Homo sapiens 3 beta-hydroxysteroid dehydrogenase/Delta 5-->4-isomerase type 1 (HSD3B1) [P14060]

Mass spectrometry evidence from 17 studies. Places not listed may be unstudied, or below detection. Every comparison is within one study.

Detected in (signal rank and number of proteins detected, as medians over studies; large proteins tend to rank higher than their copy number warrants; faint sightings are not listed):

- adrenal gland [rank 37 of 3600 (1 study)]
- placental villi [rank 60 of 3200 (1 study)]
- placental villi (Homo sapiens with Zika virus) [rank 66 of 3200 (1 study)]
- chorionic villi [rank 48 of 770 (1 study)]
- placenta [rank 78 of 2000 (2 studies, 69 to 88)]
- induced hepatocytes [rank 220 of 5900 (1 study)]
- H226 cells [rank 470 of 3100 (1 study)]
- placenta barrier model [rank 900 of 7000 (1 study)]
- trophoblast stem cells [rank 1400 of 4400 (1 study)]
- pancreatic islets [rank 1900 of 6900 (1 study)]
- LS1034 cells [rank 2800 of 7900 (1 study)]
- embryoid bodies [rank 3100 of 8900 (1 study)]
- Caco-2 cells (Homo sapiens with Severe acute respiratory syndrome coronavirus 2) [rank 2900 of 5200 (1 study)]
- colon organoids [rank 3600 of 7500 (1 study)]
- exocrine pancreas parenchyma [rank 4100 of 5900 (1 study)]
- melanoma [rank 4800 of 7300 (1 study)]

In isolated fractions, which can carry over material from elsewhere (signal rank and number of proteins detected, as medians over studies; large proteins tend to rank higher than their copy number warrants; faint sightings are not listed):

- placenta, extracellular matrix [rank 130 of 1100 (1 study)]

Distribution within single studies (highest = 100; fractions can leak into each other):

- embryoid bodies 100, foreskin fibroblasts 19, embryonic stem cells 17

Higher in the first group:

- embryoid body differentiation vs undifferentiated stem cells — embryoid bodies differentiated from human HS980 embryonic stem cells vs human HS980 embryonic stem cells — 5.3× (n=3)
- induced hepatocytes vs iPSCs, both control — induced hepatocytes differentiated from human iPSCs in culture vs human induced pluripotent stem cells — 1.7× (n=5)
- signet ring carcinoma cells vs non-cancerous epithelial cells — laser-microdissected cells from formalin-fixed prostate tissue of a patient with signet ring cell carcinoma — quantified only in signet ring cells (n=3)

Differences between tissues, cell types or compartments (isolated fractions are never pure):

- islets vs exocrine tissue, non-pregnant — Homo sapiens — 6.1× higher (n=6)